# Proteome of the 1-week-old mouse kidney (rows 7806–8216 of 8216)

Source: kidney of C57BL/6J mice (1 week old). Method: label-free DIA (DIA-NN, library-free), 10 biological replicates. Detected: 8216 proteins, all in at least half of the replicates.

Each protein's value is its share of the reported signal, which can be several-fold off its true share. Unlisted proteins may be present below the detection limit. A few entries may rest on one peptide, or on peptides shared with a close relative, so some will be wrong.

Dph6 (Diphthine--ammonia ligase)  1.8 ppm
Prr12 (Proline-rich protein 12)  1.8 ppm
Plxna2 (Plexin-A2)  1.8 ppm
Pign (GPI ethanolamine phosphate transferase 1)  1.8 ppm
Supt20h (Transcription factor SPT20 homolog)  1.8 ppm
Uvssa (UV-stimulated scaffold protein A)  1.8 ppm
Mcrs1 (Microspherule protein 1)  1.8 ppm
Rai1 (Retinoic acid-induced protein 1)  1.8 ppm
Emx1 (Homeobox protein EMX1)  1.8 ppm
Map3k15 (Mitogen-activated protein kinase kinase kinase 15)  1.8 ppm
Fut9 (4-galactosyl-N-acetylglucosaminide 3-alpha-L-fucosyltransferase 9)  1.8 ppm
Plaur (Urokinase plasminogen activator surface receptor)  1.8 ppm
Sh2d3c (SH2 domain-containing protein 3C)  1.8 ppm
C8g (Complement component C8 gamma chain)  1.8 ppm
Znf280c (Zinc finger protein 280C)  1.8 ppm
Metap1d (Methionine aminopeptidase 1D, mitochondrial)  1.8 ppm
Emcn (Endomucin)  1.8 ppm
Col4a6 (Collagen, type IV, alpha 6)  1.8 ppm
Robo4 (Roundabout homolog 4)  1.8 ppm
Atrnl1 (Attractin-like protein 1)  1.8 ppm
Sec61g (Protein transport protein Sec61 subunit gamma)  1.8 ppm
Acd (Adrenocortical dysplasia protein)  1.8 ppm
C1qa (Complement C1q subcomponent subunit A)  1.8 ppm
Cep135 (Centrosomal protein of 135 kDa)  1.8 ppm
Ostm1 (Osteopetrosis-associated transmembrane protein 1)  1.8 ppm
Arl6ip4 (ADP-ribosylation factor-like protein 6-interacting protein 4)  1.7 ppm
Zkscan16 (Zinc finger with KRAB and SCAN domains 16)  1.7 ppm
Rhoj (Rho-related GTP-binding protein RhoJ)  1.7 ppm
Nom1 (Nucleolar MIF4G domain-containing protein 1)  1.7 ppm
Rlim (E3 ubiquitin-protein ligase RLIM)  1.7 ppm
Camlg (Guided entry of tail-anchored proteins factor CAMLG)  1.7 ppm
Kansl2 (KAT8 regulatory NSL complex subunit 2)  1.7 ppm
Rbl1 (Retinoblastoma-like protein 1)  1.7 ppm
Pdss2 (All trans-polyprenyl-diphosphate synthase PDSS2)  1.7 ppm
Bbs5 (BBSome complex member BBS5)  1.7 ppm
Pask (PAS domain-containing serine/threonine-protein kinase)  1.7 ppm
Rgl2 (Ral guanine nucleotide dissociation stimulator-like 2)  1.7 ppm
Cnksr1 (Connector enhancer of kinase suppressor of Ras 1)  1.7 ppm
Ablim2 (Actin-binding LIM protein 2)  1.7 ppm
Rapgef6 (Rap guanine nucleotide exchange factor (GEF) 6)  1.7 ppm
Ybx2 (Y-box-binding protein 2)  1.7 ppm
Mib2 (E3 ubiquitin-protein ligase MIB2)  1.7 ppm
Tmbim1 (Protein lifeguard 3)  1.7 ppm
Pak5 (Serine/threonine-protein kinase PAK 5)  1.7 ppm
Rfx3 (Transcription factor RFX3)  1.7 ppm
Smagp (Small cell adhesion glycoprotein)  1.7 ppm
Ing1 (Inhibitor of growth protein 1)  1.7 ppm
Nepro (Nucleolus and neural progenitor protein)  1.7 ppm
Rspry1 (RING finger and SPRY domain-containing protein 1)  1.7 ppm
Sp2 (Transcription factor Sp2)  1.7 ppm
Atg2a (Autophagy-related protein 2 homolog A)  1.7 ppm
C8b (Complement component C8 beta chain)  1.7 ppm
Igkv5-48 (Immunoglobulin kappa variable 5-48)  1.7 ppm
Tubgcp4 (Gamma-tubulin complex component 4)  1.7 ppm
Trim26 (Tripartite motif-containing protein 26)  1.7 ppm
Abca1 (Phospholipid-transporting ATPase ABCA1)  1.7 ppm
Polr2m (DNA-directed RNA polymerase II subunit GRINL1A)  1.7 ppm
Ifi211 (Interferon-activable protein 211)  1.7 ppm
Kansl1 (KAT8 regulatory NSL complex subunit 1)  1.7 ppm
L3mbtl3 (Lethal(3)malignant brain tumor-like protein 3)  1.7 ppm
Stat5a (Signal transducer and activator of transcription 5A)  1.6 ppm
Ing2 (Inhibitor of growth protein 2)  1.6 ppm
Gorab (RAB6-interacting golgin)  1.6 ppm
Zbtb14 (Zinc finger and BTB domain-containing protein 14)  1.6 ppm
Camk2n1 (Calcium/calmodulin-dependent protein kinase II inhibitor 1)  1.6 ppm
Dhx40 (Probable ATP-dependent RNA helicase DHX40)  1.6 ppm
Itgb1bp1 (Integrin beta-1-binding protein 1)  1.6 ppm
Zfp606 (Zinc finger protein 606)  1.6 ppm
Wdr73 (Integrator complex assembly factor WDR73)  1.6 ppm
Cep250 (Centrosome-associated protein CEP250)  1.6 ppm
Klhl36 (Kelch-like protein 36)  1.6 ppm
Zfp62 (Zinc finger protein 62)  1.6 ppm
Zfp651 (Zinc finger protein 651)  1.6 ppm
Nsrp1 (Nuclear speckle splicing regulatory protein 1)  1.6 ppm
Ppargc1a (Peroxisome proliferator-activated receptor gamma coactivator 1-alpha)  1.6 ppm
Fbxo43 (F-box only protein 43)  1.6 ppm
Mlx (Max-like protein X)  1.6 ppm
Tcaf1 (TRPM8 channel-associated factor 1)  1.6 ppm
Fbxo28 (F-box only protein 28)  1.6 ppm
Taf8 (Transcription initiation factor TFIID subunit 8)  1.6 ppm
Gm11639 (Predicted gene 11639)  1.6 ppm
Srfbp1 (Serum response factor-binding protein 1)  1.6 ppm
Ifit1 (Antiviral innate immune response effector IFIT1)  1.6 ppm
Dph7 (Diphthine methyltransferase)  1.6 ppm
Nrcam (Neuronal cell adhesion molecule)  1.6 ppm
Med9 (Mediator of RNA polymerase II transcription subunit 9)  1.6 ppm
Znf609 (Zinc finger protein 609)  1.6 ppm
Zfyve26 (Zinc finger FYVE domain-containing protein 26)  1.6 ppm
Inpp5e (Phosphatidylinositol polyphosphate 5-phosphatase type IV)  1.6 ppm
Abl1 (Tyrosine-protein kinase ABL1)  1.6 ppm
Tsen54 (tRNA-splicing endonuclease subunit Sen54)  1.6 ppm
Prkd1 (Serine/threonine-protein kinase D1)  1.5 ppm
D2hgdh (D-2-hydroxyglutarate dehydrogenase, mitochondrial)  1.5 ppm
Cluap1 (Clusterin-associated protein 1)  1.5 ppm
Gstm6 (Glutathione S-transferase Mu 6)  1.5 ppm
Reep1 (Receptor expression-enhancing protein 1)  1.5 ppm
Pomgnt1 (Protein O-linked-mannose beta-1,2-N-acetylglucosaminyltransferase 1)  1.5 ppm
Dgkq (Diacylglycerol kinase theta)  1.5 ppm
Nr2c2ap (Nuclear receptor 2C2-associated protein)  1.5 ppm
Kifc3 (Kinesin-like protein KIFC3)  1.5 ppm
Csgalnact2 (Chondroitin sulfate N-acetylgalactosaminyltransferase 2)  1.5 ppm
Crybg3 (Beta/gamma crystallin domain-containing protein 3)  1.5 ppm
Ift88 (Intraflagellar transport protein 88 homolog)  1.5 ppm
Nostrin (Nostrin)  1.5 ppm
Kdm3a (Lysine-specific demethylase 3A)  1.5 ppm
Ing5 (Inhibitor of growth protein 5)  1.5 ppm
Nek1 (Serine/threonine-protein kinase Nek1)  1.5 ppm
Frmd6 (FERM domain-containing protein 6)  1.5 ppm
Orc2 (Origin recognition complex subunit 2)  1.5 ppm
Tcf20 (Transcription factor 20)  1.5 ppm
Vma12 (Vacuolar ATPase assembly protein VMA12)  1.5 ppm
Tnk2 (Activated CDC42 kinase 1)  1.5 ppm
Pgap4 (GPI-N-acetylgalactosamine transferase PGAP4)  1.5 ppm
Adnp2 (Activity-dependent neuroprotector homeobox protein 2)  1.5 ppm
Depdc7 (DEP domain-containing protein 7)  1.5 ppm
Hus1 (Checkpoint protein HUS1)  1.5 ppm
Slc2a13 (Proton myo-inositol cotransporter)  1.5 ppm
Fam135a (Protein FAM135A)  1.5 ppm
Thap12 (52 kDa repressor of the inhibitor of the protein kinase)  1.5 ppm
Lrp6 (Low-density lipoprotein receptor-related protein 6)  1.5 ppm
Tcp11l1 (T-complex protein 11-like protein 1)  1.5 ppm
Cyp39a1 (24-hydroxycholesterol 7-alpha-hydroxylase)  1.4 ppm
Cbx4 (E3 SUMO-protein ligase CBX4)  1.4 ppm
Kdm5b (Lysine-specific demethylase 5B)  1.4 ppm
P18528 (Ig heavy chain V region 6.96)  1.4 ppm
Rpap2 (Putative RNA polymerase II subunit B1 CTD phosphatase Rpap2)  1.4 ppm
Racgap1 (Rac GTPase-activating protein 1)  1.4 ppm
Amy1 (Alpha-amylase 1)  1.4 ppm
Elovl2 (Very long chain fatty acid elongase 2)  1.4 ppm
Fam185a (Protein FAM185A)  1.4 ppm
Tfpi (Tissue factor pathway inhibitor)  1.4 ppm
Rab11fip2 (Rab11 family-interacting protein 2)  1.4 ppm
Knop1 (Lysine-rich nucleolar protein 1)  1.4 ppm
B3galnt1 (UDP-GalNAc:beta-1,3-N-acetylgalactosaminyltransferase 1)  1.4 ppm
Myzap (Myocardial zonula adherens protein)  1.4 ppm
Tgfb1 (Transforming growth factor beta-1 proprotein)  1.4 ppm
Itpk1 (Inositol-tetrakisphosphate 1-kinase)  1.4 ppm
Lin54 (Protein lin-54 homolog)  1.4 ppm
Zfyve9 (Zinc finger FYVE domain-containing protein)  1.4 ppm
Mab21l4 (Protein mab-21-like 4)  1.4 ppm
Spg11 (Spatacsin)  1.4 ppm
Ccdc85c (Coiled-coil domain-containing protein 85C)  1.4 ppm
Ighv5-16 (Immunoglobulin heavy variable 5-16)  1.4 ppm
Pfkfb3 (6-phosphofructo-2-kinase/fructose-2, 6-biphosphatase 3 splice variant 2)  1.4 ppm
Trex1 (Three-prime repair exonuclease 1)  1.4 ppm
Sh3bp5l (SH3 domain-binding protein 5-like)  1.4 ppm
Ssh1 (Protein phosphatase Slingshot homolog 1)  1.4 ppm
Tmem237 (Transmembrane protein 237)  1.4 ppm
Gm8011 (Predicted gene 8011)  1.4 ppm
Mettl15 (12S rRNA N(4)-cytidine methyltransferase METTL15)  1.4 ppm
Tmem208 (Transmembrane protein 208)  1.4 ppm
Pet100 (Protein PET100 homolog, mitochondrial)  1.4 ppm
Ptprb (Receptor-type tyrosine-protein phosphatase beta)  1.4 ppm
Foxj3 (Forkhead box protein J3)  1.4 ppm
Rgs12 (Regulator of G-protein signaling 12)  1.4 ppm
Arl13b (ADP-ribosylation factor-like protein 13B)  1.4 ppm
Crim1 (Cysteine-rich motor neuron 1 protein)  1.3 ppm
Kmt5a (N-lysine methyltransferase KMT5A)  1.3 ppm
Tep1 (Telomerase protein component 1)  1.3 ppm
Gcfc2 (Intron Large complex component GCFC2)  1.3 ppm
Pi4k2b (Phosphatidylinositol 4-kinase type 2-beta)  1.3 ppm
Csnk1g2 (Casein kinase I isoform gamma-2)  1.3 ppm
Tmcc3 (Transmembrane and coiled-coil domain protein 3)  1.3 ppm
Slc34a3 (Sodium-dependent phosphate transport protein 2C)  1.3 ppm
Adam15 (Disintegrin and metalloproteinase domain-containing protein 15)  1.3 ppm
Kat6a (Histone acetyltransferase KAT6A)  1.3 ppm
Bcl2l11 (Bcl-2-like protein 11)  1.3 ppm
Camk1d (Calcium/calmodulin-dependent protein kinase type 1D)  1.3 ppm
Jarid2 (Protein Jumonji)  1.3 ppm
Clcn6 (H(+)/Cl(-) exchange transporter 6)  1.3 ppm
Rfx5 (DNA-binding protein Rfx5)  1.3 ppm
Nek3 (Serine/threonine-protein kinase Nek3)  1.3 ppm
Irak1 (Interleukin-1 receptor-associated kinase 1)  1.3 ppm
Msl2 (E3 ubiquitin-protein ligase MSL2)  1.3 ppm
Izumo1 (Izumo sperm-egg fusion protein 1)  1.3 ppm
Fam118a (Protein FAM118A)  1.3 ppm
Mapkapk3 (MAP kinase-activated protein kinase 3)  1.3 ppm
Ccnt2 (Cyclin-T2)  1.3 ppm
Mief2 (Mitochondrial dynamics protein MID49)  1.3 ppm
Kif23 (Kinesin-like protein KIF23)  1.3 ppm
C2 (Complement C2)  1.3 ppm
Rlig1 (RNA ligase 1)  1.3 ppm
Surf2 (Surfeit locus protein 2)  1.3 ppm
Epg5 (Ectopic P granules protein 5 homolog)  1.3 ppm
Znf521 (Zinc finger protein 521)  1.3 ppm
Nme6 (Nucleoside diphosphate kinase 6)  1.3 ppm
Dhps (Deoxyhypusine synthase)  1.3 ppm
Chd6 (Chromodomain-helicase-DNA-binding protein 6)  1.3 ppm
Haghl (Hydroxyacylglutathione hydrolase-like protein)  1.3 ppm
Nr2c1 (Nuclear receptor subfamily 2 group C member 1)  1.3 ppm
Cyp7b1 (Cytochrome P450 7B1)  1.2 ppm
Tnfaip2 (Tumor necrosis factor alpha-induced protein 2)  1.2 ppm
Nsun5 (28S rRNA (cytosine-C(5))-methyltransferase)  1.2 ppm
Pcnx3 (Pecanex-like protein 3)  1.2 ppm
Fmn1 (Formin-1)  1.2 ppm
Bltp2 (Bridge-like lipid transfer protein family member 2)  1.2 ppm
Tekt4 (Tektin-4)  1.2 ppm
Kansl3 (KAT8 regulatory NSL complex subunit 3)  1.2 ppm
Foxp4 (Forkhead box protein P4)  1.2 ppm
Osbpl7 (Oxysterol-binding protein)  1.2 ppm
Gigyf1 (GRB10-interacting GYF protein 1)  1.2 ppm
Hexd (Hexosaminidase D)  1.2 ppm
Zbtb2 (Zinc finger and BTB domain-containing 2)  1.2 ppm
Frmd4b (FERM domain-containing protein 4B)  1.2 ppm
Znf668 (Zinc finger protein 668)  1.2 ppm
Grhl2 (Grainyhead-like protein 2 homolog)  1.2 ppm
Ttf2 (Transcription termination factor 2)  1.2 ppm
Krt35 (Keratin, type I cuticular Ha5)  1.2 ppm
Ackr3 (Atypical chemokine receptor 3)  1.2 ppm
Dipk1a (Divergent protein kinase domain 1A)  1.2 ppm
Zfp560 (Zinc finger protein 560)  1.2 ppm
Dusp14 (Dual specificity protein phosphatase 14)  1.2 ppm
Znf654 (Zinc finger protein 654)  1.2 ppm
Smurf2 (E3 ubiquitin-protein ligase SMURF2)  1.1 ppm
Paqr4 (Progestin and adipoQ receptor family member 4)  1.1 ppm
Edrf1 (Erythroid differentiation-related factor 1)  1.1 ppm
Kbtbd4 (Kelch repeat and BTB domain-containing protein 4)  1.1 ppm
Bend3 (BEN domain-containing protein 3)  1.1 ppm
Med7 (Mediator of RNA polymerase II transcription subunit 7)  1.1 ppm
Dpf3 (Zinc finger protein DPF3)  1.1 ppm
Efna5 (Ephrin-A5)  1.1 ppm
Apbb1ip (Amyloid beta A4 precursor protein-binding family B member 1-interacting protein)  1.1 ppm
Cdk5rap2 (CDK5 regulatory subunit-associated protein 2)  1.1 ppm
Selenow (Selenoprotein W)  1.1 ppm
Dqx1 (ATP-dependent RNA helicase homolog DQX1)  1.1 ppm
Lix1l (LIX1-like protein)  1.1 ppm
Oscp1 (Protein OSCP1)  1.1 ppm
Cyb5d2 (Neuferricin)  1.1 ppm
Rassf7 (Ras association domain-containing protein 7)  1.1 ppm
Wdtc1 (WD and tetratricopeptide repeats protein 1)  1.1 ppm
Nktr (NK-tumor recognition protein)  1.1 ppm
Zfand3 (AN1-type zinc finger protein 3)  1.1 ppm
Ppm1d (Protein phosphatase 1D)  1.1 ppm
Tmem243 (Transmembrane protein 243, mitochondrial)  1.1 ppm
Sytl2 (Synaptotagmin-like protein 2)  1 ppm
Madd (MAP kinase-activating death domain protein)  1 ppm
Bmper (BMP-binding endothelial regulator protein)  1 ppm
Plekhm2 (Pleckstrin homology domain-containing family M member 2)  1 ppm
Pear1 (Platelet endothelial aggregation receptor 1)  1 ppm
Pclaf (PCNA-associated factor)  1 ppm
Fzd6 (Frizzled-6)  1 ppm
Supt3 (SPT3, SAGA and STAGA complex component)  1 ppm
Paat (ATPase PAAT)  1 ppm
Rsrp1 (Arginine/serine-rich protein 1)  0.99 ppm
Arnt2 (Aryl hydrocarbon receptor nuclear translocator 2)  0.99 ppm
Kdr (Vascular endothelial growth factor receptor 2)  0.99 ppm
Zfp871 (Zinc finger protein 871)  0.99 ppm
Uxs1 (UDP-glucuronic acid decarboxylase 1)  0.98 ppm
Neil3 (Endonuclease 8-like 3)  0.97 ppm
Epb41l4b (Band 4.1-like protein 4B)  0.97 ppm
Sh3rf1 (E3 ubiquitin-protein ligase SH3RF1)  0.97 ppm
Ighv2-5 (Immunoglobulin heavy variable 2-5)  0.95 ppm
Pllp (Plasmolipin)  0.95 ppm
Mtg2 (Mitochondrial ribosome-associated GTPase 2)  0.95 ppm
Gfra2 (GDNF family receptor alpha-2)  0.94 ppm
Wrap53 (Telomerase Cajal body protein 1)  0.94 ppm
Atg101 (Autophagy-related protein 101)  0.94 ppm
Tmem222 (Transmembrane protein 222)  0.94 ppm
Rasa4 (Ras GTPase-activating protein 4)  0.93 ppm
Ids (Iduronate 2-sulfatase)  0.93 ppm
Zfp644 (Zinc finger protein 644)  0.93 ppm
Alg8 (Dolichyl pyrophosphate Glc1Man9GlcNAc2 alpha-1,3-glucosyltransferase)  0.93 ppm
Itfg2 (KICSTOR complex protein ITFG2)  0.93 ppm
Klb (Beta-klotho)  0.92 ppm
Tent4b (Terminal nucleotidyltransferase 4B)  0.92 ppm
Hltf (Helicase-like transcription factor)  0.92 ppm
Mtmr7 (Phosphatidylinositol-3-phosphate phosphatase MTMR7)  0.91 ppm
Mis12 (Protein MIS12 homolog)  0.91 ppm
Gpsm2 (G-protein-signaling modulator 2)  0.9 ppm
Fam104a (Family with sequence similarity 104, member A)  0.9 ppm
Phf8 (Histone lysine demethylase PHF8)  0.89 ppm
Borcs8 (BLOC-1-related complex subunit 8)  0.89 ppm
Rc3h1 (Roquin-1)  0.89 ppm
Tcf4 (Transcription factor 4)  0.89 ppm
Dcp1b (mRNA-decapping enzyme 1B)  0.88 ppm
Ndst2 (Bifunctional heparan sulfate N-deacetylase/N-sulfotransferase 2)  0.87 ppm
Alkbh8 (tRNA (carboxymethyluridine(34)-5-O)-methyltransferase ALKBH8)  0.87 ppm
Pnma8b (PNMA family member 8B)  0.86 ppm
Fam118b (Protein FAM118B)  0.86 ppm
Cldn12 (Claudin-12)  0.85 ppm
Secisbp2l (Selenocysteine insertion sequence-binding protein 2-like)  0.85 ppm
Sik2 (Serine/threonine-protein kinase SIK2)  0.85 ppm
Tti1 (TELO2-interacting protein 1 homolog)  0.85 ppm
Tpgs1 (Tubulin polyglutamylase complex subunit 1)  0.84 ppm
Hcfc2 (Host cell factor 2)  0.83 ppm
Ezh1 (Histone-lysine N-methyltransferase EZH1)  0.83 ppm
Slco4c1 (Solute carrier organic anion transporter family member 4C1)  0.83 ppm
Fastkd5 (FAST kinase domain-containing protein 5, mitochondrial)  0.83 ppm
Adat1 (tRNA-specific adenosine deaminase 1)  0.83 ppm
Ntn1 (Netrin-1)  0.83 ppm
F5 (Coagulation factor V)  0.83 ppm
Ttk (Dual specificity protein kinase TTK)  0.82 ppm
Fbxl8 (F-box/LRR-repeat protein 8)  0.81 ppm
Krt80 (Keratin, type II cytoskeletal 80)  0.8 ppm
Raver2 (Ribonucleoprotein PTB-binding 2)  0.8 ppm
Cyp4f13 (Cytochrome P450 CYP4F13)  0.79 ppm
Tbc1d20 (TBC1 domain family member 20)  0.79 ppm
Ighv6-5 (Immunoglobulin heavy variable V6-5)  0.78 ppm
Cd99l2 (CD99 antigen-like protein 2)  0.78 ppm
Itgam (Integrin alpha-M)  0.78 ppm
Tacc3 (Transforming acidic coiled-coil-containing protein 3)  0.78 ppm
Alas1 (5-aminolevulinate synthase, non-specific, mitochondrial)  0.77 ppm
Qser1 (Glutamine and serine-rich protein 1)  0.77 ppm
Fam111a (Serine protease FAM111A)  0.77 ppm
Rad17 (Cell cycle checkpoint protein RAD17)  0.77 ppm
Borcs6 (BLOC-1-related complex subunit 6)  0.77 ppm
Samd14 (Sterile alpha motif domain-containing protein 14)  0.76 ppm
Dennd1b (DENN domain-containing protein 1B)  0.76 ppm
Oxld1 (Oxidoreductase-like domain-containing protein 1)  0.76 ppm
Usp12 (Ubiquitin carboxyl-terminal hydrolase 12)  0.75 ppm
Tfdp1 (Transcription factor Dp-1)  0.75 ppm
Tm2d1 (TM2 domain-containing protein 1)  0.74 ppm
Traf5 (TNF receptor-associated factor 5)  0.74 ppm
Lyst (Lysosomal-trafficking regulator)  0.74 ppm
Klhl20 (Kelch-like protein 20)  0.73 ppm
Sdk2 (Protein sidekick-2)  0.73 ppm
Ino80e (INO80 complex subunit E)  0.72 ppm
Fam234b (Protein FAM234B)  0.7 ppm
Traf4 (TNF receptor-associated factor 4)  0.7 ppm
Mppe1 (Metallophosphoesterase 1)  0.69 ppm
Bap1 (Ubiquitin carboxyl-terminal hydrolase BAP1)  0.69 ppm
Rcbtb1 (RCC1 and BTB domain-containing protein 1)  0.67 ppm
Ca7 (Carbonic anhydrase 7)  0.67 ppm
Smim14 (Small integral membrane protein 14)  0.66 ppm
Tfpt (TCF3 fusion partner homolog)  0.66 ppm
Tti2 (TELO2-interacting protein 2)  0.66 ppm
Dus2 (tRNA-dihydrouridine(20) synthase [NAD(P)+]-like)  0.65 ppm
Arl14ep (ARL14 effector protein)  0.65 ppm
Kxd1 (KxDL motif-containing protein 1)  0.65 ppm
Iqgap3 (IQ motif-containing GTPase-activating protein 3)  0.65 ppm
Cnep1r1 (Nuclear envelope phosphatase-regulatory subunit 1)  0.64 ppm
Fam221b (Protein FAM221B)  0.61 ppm
Gse1 (Genetic suppressor element 1)  0.61 ppm
Ighv1-62-2 (Immunoglobulin heavy variable 1-62-2)  0.6 ppm
Lect2 (Leukocyte cell-derived chemotaxin-2)  0.6 ppm
Eef2kmt (Protein-lysine N-methyltransferase EEF2KMT)  0.6 ppm
Ighv1-76 (Immunoglobulin heavy variable 1-76)  0.59 ppm
Tmem267 (Transmembrane protein 267)  0.59 ppm
Afg2b (ATPase family gene 2 protein homolog B)  0.59 ppm
Sugp2 (SURP and G-patch domain-containing protein 2)  0.58 ppm
Khdc4 (KH homology domain-containing protein 4)  0.57 ppm
Fam50b (Protein FAM50B)  0.57 ppm
Znf516 (Zinc finger protein 516)  0.57 ppm
Scube1 (Signal peptide, CUB and EGF-like domain-containing protein 1)  0.56 ppm
Chfr (E3 ubiquitin-protein ligase CHFR)  0.56 ppm
Il33 (Interleukin-33)  0.56 ppm
Ifi203 (Interferon-activable protein 203)  0.56 ppm
Haus5 (HAUS augmin-like complex subunit 5)  0.55 ppm
Serac1 (Protein SERAC1)  0.55 ppm
Sharpin (Sharpin)  0.54 ppm
Znf281 (Zinc finger protein 281)  0.54 ppm
Kcnj1 (ATP-sensitive inward rectifier potassium channel 1)  0.54 ppm
Mapk11 (Mitogen-activated protein kinase 11)  0.54 ppm
Igkv4-63 (Immunoglobulin kappa variable 4-63)  0.53 ppm
Ccndbp1 (Cyclin-D1-binding protein 1)  0.53 ppm
Gpr155 (Lysosomal cholesterol signaling protein)  0.52 ppm
Hsd3b2 (3 beta-hydroxysteroid dehydrogenase/Delta 5-->4-isomerase type 2)  0.52 ppm
Q8K207 (Uncharacterized protein C1orf21 homolog)  0.52 ppm
Pof1b (Protein POF1B)  0.51 ppm
Ss18l1 (Calcium-responsive transactivator)  0.51 ppm
Trmt10a (tRNA methyltransferase 10 homolog A)  0.51 ppm
Ighv3-6 (Ig heavy chain V region 3-6)  0.5 ppm
Slc26a11 (Sodium-independent sulfate anion transporter)  0.5 ppm
Nudt13 (NAD(P)H pyrophosphatase NUDT13, mitochondrial)  0.48 ppm
N4bp3 (NEDD4-binding protein 3)  0.48 ppm
Tada2b (Transcriptional adapter)  0.47 ppm
Ablim3 (Actin-binding LIM protein 3)  0.47 ppm
Vezt (Vezatin)  0.45 ppm
Rab20 (Ras-related protein Rab-20)  0.44 ppm
Alox15 (Polyunsaturated fatty acid lipoxygenase ALOX15)  0.44 ppm
Card10 (Caspase recruitment domain-containing protein 10)  0.43 ppm
Proc (Vitamin K-dependent protein C)  0.43 ppm
Mtf2 (Metal-response element-binding transcription factor 2)  0.42 ppm
Mthfd2l (Bifunctional methylenetetrahydrofolate dehydrogenase/cyclohydrolase 2, mitochondrial)  0.42 ppm
Acvr1b (Activin receptor type-1B)  0.41 ppm
Lztr1 (Leucine-zipper-like transcriptional regulator 1)  0.41 ppm
Yaf2 (YY1-associated factor 2)  0.41 ppm
Emsy (BRCA2-interacting transcriptional repressor EMSY)  0.4 ppm
Ppp1r16a (Protein phosphatase 1 regulatory subunit 16A)  0.4 ppm
Nhs (NHS actin-remodeling regulator)  0.39 ppm
Q8VCE4 (Uncharacterized protein C9orf40 homolog)  0.39 ppm
Cers1 (Ceramide synthase 1)  0.37 ppm
Mob3a (MOB kinase activator 3A)  0.37 ppm
Trdmt1 (tRNA (cytosine(38)-C(5))-methyltransferase)  0.36 ppm
Cdan1 (Codanin-1)  0.36 ppm
Secisbp2 (Selenocysteine insertion sequence-binding protein 2)  0.32 ppm
Alg14 (UDP-N-acetylglucosamine transferase subunit ALG14)  0.32 ppm
Eeig1 (Early estrogen-induced gene 1 protein)  0.32 ppm
Mettl18 (Histidine protein methyltransferase 1 homolog)  0.31 ppm
Tent2 (Poly(A) RNA polymerase GLD2)  0.31 ppm
Nopchap1 (NOP protein chaperone 1)  0.31 ppm
Fam221a (Protein FAM221A)  0.3 ppm
Ube2e2 (Ubiquitin-conjugating enzyme E2 E2)  0.3 ppm
Cdc42ep3 (Cdc42 effector protein 3)  0.3 ppm
Slc7a13 (Solute carrier family 7 member 13)  0.29 ppm
Cgrrf1 (Cell growth regulator with RING finger domain protein 1)  0.26 ppm
Kmt5c (Histone-lysine N-methyltransferase KMT5C)  0.26 ppm
Uimc1 (BRCA1-A complex subunit RAP80)  0.24 ppm
Hmgxb4 (HMG box domain-containing 4)  0.24 ppm
Dse (Dermatan-sulfate epimerase)  0.23 ppm
Mgmt (Methylated-DNA--protein-cysteine methyltransferase)  0.23 ppm
Tfdp2 (Transcription factor Dp-2)  0.22 ppm
Megf6 (Multiple epidermal growth factor-like domains protein 6)  0.2 ppm
Abcc10 (ATP-binding cassette sub-family C member 10)  0.19 ppm
Abca7 (ATP-binding cassette sub-family A member 7)  0.18 ppm
Kmt2a (Histone-lysine N-methyltransferase 2A)  0.17 ppm
Fam117b (Protein FAM117B)  0.15 ppm
Tubgcp5 (Gamma-tubulin complex component 5)  0.14 ppm
Arel1 (Apoptosis-resistant E3 ubiquitin protein ligase 1)  0.14 ppm
Dzip3 (E3 ubiquitin-protein ligase DZIP3)  0.12 ppm
Mms22l (Protein MMS22-like)  0.1 ppm